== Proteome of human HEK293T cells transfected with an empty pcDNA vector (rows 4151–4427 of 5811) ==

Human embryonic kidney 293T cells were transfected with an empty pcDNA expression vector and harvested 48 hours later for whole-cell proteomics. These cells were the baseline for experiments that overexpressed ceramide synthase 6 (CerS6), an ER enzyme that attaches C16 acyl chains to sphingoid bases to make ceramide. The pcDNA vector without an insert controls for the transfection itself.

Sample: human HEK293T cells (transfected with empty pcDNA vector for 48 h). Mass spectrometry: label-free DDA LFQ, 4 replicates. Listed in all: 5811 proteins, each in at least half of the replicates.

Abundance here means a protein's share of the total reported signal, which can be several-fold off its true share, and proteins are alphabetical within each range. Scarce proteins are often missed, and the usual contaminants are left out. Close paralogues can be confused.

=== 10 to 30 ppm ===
ACAD8
AIF1L
ALG13
ANKRD28
ANKZF1
ARRB2
ASF1A
ATAD5
ATF7
ATG5
ATRN
B3GALT6
BAG1
BUB1B
CACTIN
CASC3
CASP3
CBL
CCDC50
CCDC85C
CCNL1
CCZ1/CCZ1B
CDCA7
CENPU
CERS1
CHEK2
CLASRP
CLK1
CLK3
COG4
COG6
COX16
CRABP2
CSNK1D
CTSH
DDAH2
DERA
DESI2
DGCR8
DMAC2
DNMT3B
DNPEP
DYRK1A/DYRK1B
ECD
EMILIN3
ENDOD1
FADD
FAM210A
FAM8A1
FBXO28
FN3KRP
FNTA
FTSJ1
FUT8
GAMT
GAN
GEMIN8
GID8
GLMP
GMDS
GOLT1B
GPR89B/GPR89A
GXYLT1
HMCES
HMGCR
HMGN4
HOMER1
HOOK1
HPF1
HSF1
IFNGR1
IKBKG
ING5
INTS9
ITSN2
KIF13B
KMT2C
KMT2D
L3HYPDH
L3MBTL3
LENG1
LRCH2
LRRC57
MAGED1
MANBAL
MANEA
MCM10
MCRS1
MED16
MED6
METAP1D
METTL16
MGRN1
MID1
MIS18A
MON2
MRGBP
MRS2
MSTO1
MTFR1L
MTO1
MYCBP2
NAA20
NAA35
NOMO2/NOMO3
NQO2
NR2F1
NRM
OSGEPL1
P3H4
PALM
PANK4
PCDH9
PDE6D
PDSS2
PEF1
PEX16
PHRF1
PI4KB
PIAS1
PLCB3
PMF1
PNPLA6
POMGNT2
PPP2CB
PRKAB1
PSME3IP1
PSMG3
PTPMT1
QPCTL
RAB11A
RABGGTB
RAD1
RASSF8
RAVER2
RBFA
REEP6
RETSAT
RFK
RHBDD2
RIPK1
RP9
RPAP2
RSBN1L
RSRC1
SALL1
SATB1
SCFD2
SEC24D
SENP7
SGF29
SGPP1
SH3PXD2B
SHMT1
SIRT1
SLAIN2
SLC19A1
SLC20A1
SLC25A17
SLC33A1
SLC38A1
SLIT1
SMAP1
SNX4
SPG7
SPRYD7
SRSF8
STARD7
STK11IP
STXBP4
SURF2
TADA3
TAF8
TAOK2
TBC1D10A
TBCD
TGOLN2
THG1L
TK1
TMEM167A
TMEM222
TNRC6A
TRMT2A
TTC38
UBE2G1
UBE2Q1
UBLCP1
UBR7
UBXN8
UGT8
ULBP2/RAET1L/RAET1G
ULBP3
USP30
VPS25
VRK2
WASF2
WASHC4
WASL
WDR76
XPO4
XPR1
ZC3H8
ZCCHC17
ZDHHC5
ZFC3H1
ZFYVE16
ZHX3
ZNF579
ZNHIT1

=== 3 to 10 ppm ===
AAK1
ABHD6
ACYP1
AGPAT5
ARL2BP
BIN1
BRMS1L
CBX4
CCDC25
CCDC9
CCNL2
CDK13
CHAC2
CHMP2A
COG8
COL18A1
CRLF3
CRYZL1
CYBA
DLG3
DNAAF10
DNAJC17
DYNC2H1
EIF4EBP1
EPPK1
EXOC3
FIBP
GALNS
GBE1
GCLC
IGSF8
INTS5
ITPRID2
KLHDC4
LRRFIP2
MAN1B1
MAP3K7
MED27
MPV17L2
MRM1
MT-ATP8
OTUD4
P3H3
PIK3R1
PPP2R5C
PRKRIP1
RABEP1
RPP25
SBF1
SBNO1
SELENOS
SLAIN1
SLC25A21
SLC9A6
SMAD2/SMAD3
STX6
TAX1BP3
TMOD1
TMUB2
TP53I11
TRAPPC4
TRAPPC5
TSC22D2
WASHC2A
WLS
ZC3H7B
ZNF292
ZNG1A/ZNG1B/ZNG1E/…